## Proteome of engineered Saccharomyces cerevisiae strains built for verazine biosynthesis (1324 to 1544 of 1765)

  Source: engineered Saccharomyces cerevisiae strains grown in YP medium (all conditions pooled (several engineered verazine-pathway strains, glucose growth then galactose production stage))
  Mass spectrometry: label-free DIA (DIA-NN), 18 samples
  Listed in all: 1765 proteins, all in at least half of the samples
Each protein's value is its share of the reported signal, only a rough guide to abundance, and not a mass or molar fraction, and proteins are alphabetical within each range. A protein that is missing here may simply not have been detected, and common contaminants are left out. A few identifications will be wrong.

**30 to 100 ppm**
  Protein AST2 (AST2)
  Periplasmic acid trehalase ATH1 (ATH1)
  Casein kinase II subunit beta (CKB1)
  Protein CMS1 (CMS1)
  Serine/threonine-protein kinase HRK1 (HRK1)
  Methylenetetrahydrofolate reductase 1 (MET12)
  Protein MSN5 (MSN5)
  rDNA transcriptional regulator POL5 (POL5)
  Multisubstrate pseudouridine synthase 7 (PUS7)
  GTP-binding protein RHO5 (RHO5)
  DNA-directed RNA polymerases I and III subunit RPAC1 (RPC40)
  Signal peptidase complex catalytic subunit SEC11 (SEC11)
  Dolichyl-diphosphooligosaccharide--protein glycosyltransferase subunit STT3 (STT3)
  Casein kinase I homolog 2 (YCK2)
  Uncharacterized oxidoreductase YIR035C (YIR035C)

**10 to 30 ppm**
  Acireductone dioxygenase (ADI1)
  Mitochondrial inner membrane m-AAA protease component YTA10 (AFG3)
  Altered inheritance rate of mitochondria protein 25 (AIM25)
  Altered inheritance of mitochondria protein 3 (AIM3)
  Altered inheritance of mitochondria protein 32 (AIM32)
  Altered inheritance of mitochondria protein 6 (AIM6)
  Lysophospholipid acyltransferase (ALE1)
  DNA damage tolerance protein RHC31 (AOS1)
  Actin patches distal protein 1 (APD1)
  AP-3 complex subunit beta (APL6)
  AP-3 complex subunit sigma (APS3)
  Probable metalloprotease ARX1 (ARX1)
  Autophagy-related protein 23 (ATG23)
  Ubiquitin-like modifier-activating enzyme ATG7 (ATG7)
  Autophagy-related protein 8 (ATG8)
  ATPase synthesis protein 25, mitochondrial (ATP25)
  Barrierpepsin (BAR1)
  Ubiquitin-conjugating enzyme E2-34 kDa (CDC34)
  Cell division control protein 73 (CDC73)
  Phosphatidate cytidylyltransferase (CDS1)
  mRNA-capping enzyme subunit alpha (CEG1)
  mRNA-capping enzyme subunit beta (CET1)
  Cytoplasmic export protein 1 (CEX1)
  Proteasome-interacting protein CIC1 (CIC1)
  mRNA cleavage and polyadenylation factor CLP1 (CLP1)
  Calcium/calmodulin-dependent protein kinase I (CMK1)
  Cytochrome b (COB/BI2/BI4/…)
  Ubiquinone biosynthesis monooxygenase COQ6, mitochondrial (COQ6)
  Importin alpha re-exporter (CSE1)
  Exosome complex component CSL4 (CSL4)
  Mannosyl-oligosaccharide glucosidase (CWH41)
  m7GpppN-mRNA hydrolase (DCP2)
  D-2-hydroxyglutarate--pyruvate transhydrogenase DLD3 (DLD3)
  D-serine dehydratase (DSD1)
  Transcription elongation factor S-II (DST1)
  Fatty acid elongase 2 (ELO2)
  Fatty acid elongase 3 (ELO3)
  Endoplasmic reticulum membrane protein complex subunit 10 (EMC10)
  Actin cytoskeleton-regulatory complex protein END3 (END3)
  Epsin-3 (ENT3)
  Epsin-5 (ENT5)
  C-22 sterol desaturase ERG5 (ERG5)
  Lanosterol synthase ERG7 (ERG7)
  Flavin adenine dinucleotide synthase (FAD1)
  Adenylate kinase isoenzyme 6 homolog FAP7 (FAP7)
  Fructose-2,6-bisphosphatase (FBP26)
  Cytosine deaminase (FCY1)
  1,3-beta-glucan synthase component FKS1 (FKS1)
  Polyamine oxidase FMS1 (FMS1)
  Serine/arginine (SR)-type shuttling mRNA binding protein GBP2 (GBP2)
  ADP-ribosylation factor-binding protein GGA2 (GGA2)
  Golgi SNAP receptor complex member 1 (GOS1)
  Inner nuclear membrane protein HEH2 (HEH2)
  Uroporphyrinogen decarboxylase (HEM12)
  Protoporphyrinogen oxidase (HEM14)
  Protein HGH1 (HGH1)
  Class E vacuolar protein-sorting machinery protein HSE1 (HSE1)
  Isocitrate dehydrogenase [NADP] (IDP3)
  Very-long-chain 3-oxoacyl-CoA reductase (IFA38)
  mRNA stability protein IGO2 (IGO2)
  Inosine-5'-monophosphate dehydrogenase 4 (IMD4)
  Probable alcohol acetyltransferase (IMO32)
  IMP-specific 5'-nucleotidase 1 (ISN1)
  ISWI chromatin-remodeling complex ATPase ISW1 (ISW1)
  Importin beta-like protein KAP120 (KAP120)
  Kelch repeat-containing protein 1 (KEL1)
  Protein KRI1 (KRI1)
  Protein KTI12 (KTI12)
  Serine palmitoyltransferase 1 (LCB1)
  2-isopropylmalate synthase 2, mitochondrial (LEU9)
  Heat shock protein 70 homolog LHS1 (LHS1)
  60S ribosomal subunit assembly/export protein LOC1 (LOC1)
  Large subunit GTPase 1 (LSG1)
  Protein LSM12 (LSM12)
  LSM complex subunit LSM2 (LSM2)
  ATP-dependent RNA helicase MAK5 (MAK5)
  ATP-dependent permease MDL2, mitochondrial (MDL2)
  Negative regulator of sporulation MDS3 (MDS3)
  Mitochondrial division protein 1 (MDV1)
  Mitochondrial inner membrane i-AAA protease supercomplex subunit MGR1 (MGR1)
  Mitochondrial inner membrane i-AAA protease supercomplex subunit MGR3 (MGR3)
  Large ribosomal subunit protein mL67 (MHR1)
  General negative regulator of transcription subunit 4 (MOT2)
  Protein disulfide-isomerase MPD1 (MPD1)
  Large ribosomal subunit protein mL61 (MRP49)
  Large ribosomal subunit protein bL27m (MRP7)
  Large ribosomal subunit protein uL15m (MRPL10)
  Large ribosomal subunit protein uL10m (MRPL11)
  Large ribosomal subunit protein mL57 (MRPL15)
  Large ribosomal subunit protein uL16m (MRPL16)
  Large ribosomal subunit protein uL11m (MRPL19)
  Large ribosomal subunit protein mL58 (MRPL20)
  Large ribosomal subunit protein uL22m (MRPL22)
  Large ribosomal subunit protein bL28m (MRPL24)
  Large ribosomal subunit protein bL31m (MRPL36)
  Large ribosomal subunit protein bL17m (MRPL8)
  Small ribosomal subunit protein uS15m (MRPS28)
  Tyrosine--tRNA ligase, mitochondrial (MSY1)
  Mitochondrial zinc maintenance protein 1, mitochondrial (MZM1)
  Leucine--tRNA ligase, mitochondrial (NAM2)
  Probable 26S proteasome regulatory subunit p28 (NAS6)
  Non-histone chromosomal protein 6A (NHP6A)
  60S ribosomal export protein NMD3 (NMD3)
  Nucleolar protein 9 (NOP9)
  Ribosome biogenesis protein NSA1 (NSA1)
  Nucleoporin NUP133 (NUP133)
  Nucleoporin NUP145 (NUP145)
  Nucleoporin NUP170 (NUP170)
  Protein OPI10 (OPI10)
  Poly(A) polymerase (PAP1)
  Probable tubulin--tyrosine ligase PBY1 (PBY1)
  Pyruvate decarboxylase isozyme 2 (PDC5)
  ATP-dependent permease PDR10 (PDR10)
  Vacuolar protein sorting/targeting protein VPS10 (PEP1)
  Peroxisomal membrane protein import receptor PEX19 (PEX19)
  Nucleoporin POM152 (POM152)
  Serine/threonine-protein phosphatase T (PPT1)
  Phosphoribomutase (PRM15)
  Pre-mRNA-processing factor 19 (PRP19)
  Protein phosphatase 2C homolog 1 (PTC1)
  Protein phosphatase 2C homolog 2 (PTC2)
  Protein phosphatase 2C homolog 7, mitochondrial (PTC7)
  Pumilio homology domain family member 6 (PUF6)
  2-hydroxyacyl-CoA lyase (PXP1)
  DNA-binding protein RAP1 (RAP1)
  Ribosome-interacting GTPase 1 (RBG1)
  Thiosulfate sulfurtransferase RDL2, mitochondrial (RDL2)
  Cytoplasmic 60S subunit biogenesis factor REH1 (REH1)
  Replication factor A protein 3 (RFA3)
  Replication factor C subunit 2 (RFC2)
  Mediator of RNA polymerase II transcription subunit 14 (RGR1)
  Ribosome biogenesis protein RLP24 (RLP24)
  Large ribosomal subunit protein uL2m (RML2)
  Reduced meiotic recombination protein 1 (RMR1)
  Ribonucleoside-diphosphate reductase large chain 1 (RNR1)
  Ribonuclease T2-like (RNY1)
  DNA-directed RNA polymerases I, II, and III subunit RPABC5 (RPB10)
  DNA-directed RNA polymerases I, II, and III subunit RPABC1 (RPB5)
  DNA-directed RNA polymerases I, II, and III subunit RPABC3 (RPB8)
  Large ribosomal subunit protein eL37A (RPL37A)
  DNA-directed RNA polymerase III subunit RPC1 (RPO31)
  Ribosomal RNA-processing protein 1 (RRP1)
  Ribosomal RNA-processing protein 12 (RRP12)
  Exosome complex component RRP43 (RRP43)
  Small ribosomal subunit protein mS35 (RSM24)
  Small ribosomal subunit protein uS7m (RSM7)
  Ras-related protein RSR1 (RSR1)
  Probable serine/threonine-protein kinase RTK1 (RTK1)
  Histone chaperone RTT106 (RTT106)
  Protein SCD6 (SCD6)
  Protein SCM4 (SCM4)
  Guanine nucleotide-exchange factor SEC12 (SEC12)
  ADP-ribosylation factor guanine nucleotide-exchange factor SEC7 (SEC7)
  Putative guanine nucleotide-exchange factor SED4 (SED4)
  D-3-phosphoglycerate dehydrogenase 2 (SER33)
  SED5-binding protein 3 (SFB3)
  Phosphatidylinositol transfer protein SFH5 (SFH5)
  SWI5-dependent HO expression protein 4 (SHE4)
  Mitochondrial inner membrane protein SHH3 (SHH3)
  Cytochrome oxidase assembly protein SHY1 (SHY1)
  Transcriptional regulatory protein SIN3 (SIN3)
  Phosphopantothenoylcysteine decarboxylase subunit SIS2 (SIS2)
  Antiviral helicase SKI2 (SKI2)
  Actin cytoskeleton-regulatory complex protein SLA1 (SLA1)
  Synaptobrevin homolog 1 (SNC1)
  Carbon catabolite-derepressing protein kinase (SNF1)
  Probable pyridoxal 5'-phosphate synthase subunit SNZ3 (SNZ3/SNZ2)
  Signal recognition particle receptor subunit alpha homolog (SRP101)
  Signal recognition particle subunit SRP54 (SRP54)
  Serine/threonine-protein kinase STE11 (STE11)
  Nuclear protein STH1/NPS1 (STH1)
  Protein SUR7 (SUR7)
  SAGA complex/transcription factor TFIID complex subunit TAF5 (TAF5)
  Sterol esterase TGL1 (TGL1)
  Transcription initiation factor IIA large subunit (TOA1)
  Transcription initiation factor IIA subunit 2 (TOA2)
  E3 ubiquitin-protein ligase TOM1 (TOM1)
  Protein TOM71 (TOM71)
  tRNA (guanosine(18)-2'-O)-methyltransferase (TRM3)
  Peroxiredoxin TSA2 (TSA2)
  20S rRNA accumulation protein 4 (TSR4)
  Tubulin alpha-3 chain (TUB3)
  Prephenate dehydrogenase [NADP(+)] (TYR1)
  SUMO-conjugating enzyme UBC9 (UBC9)
  Ubiquitin carboxyl-terminal hydrolase 2 (UBP2)
  Ubiquitin carboxyl-terminal hydrolase 3 (UBP3)
  UBX domain-containing protein 2 (UBX2)
  U3 small nucleolar RNA-associated protein 22 (UTP22)
  U3 small nucleolar RNA-associated protein 25 (UTP25)
  U3 small nucleolar RNA-associated protein 8 (UTP8)
  Vacuolar import and degradation protein 27 (VID27)
  Vacuolar transporter chaperone 3 complex subunit 3 (VTC3)
  Dual specificity protein kinase YAK1 (YAK1)
  Putative magnesium-dependent phosphatase YER134C (YER134C)
  Uncharacterized protein YGL082W (YGL082W)
  Ankyrin repeat-containing protein YGL242C (YGL242C)
  Uncharacterized protein YIL055C (YIL055C)
  Probable intramembrane protease YKL100C (YKL100C)
  Uncharacterized protein YKL187C (YKL187C)
  Uncharacterized protein YLR257W (YLR257W)
  Uncharacterized protein YMR074C (YMR074C)
  Abasic site processing protein YMR114C (YMR114C)
  Uncharacterized protein YMR295C (YMR295C)
  Serine/threonine-protein kinase YPK2/YKR2 (YPK2)
  GTP-binding protein YPT6 (YPT6)
  Ubiquitin carboxyl-terminal hydrolase YUH1 (YUH1)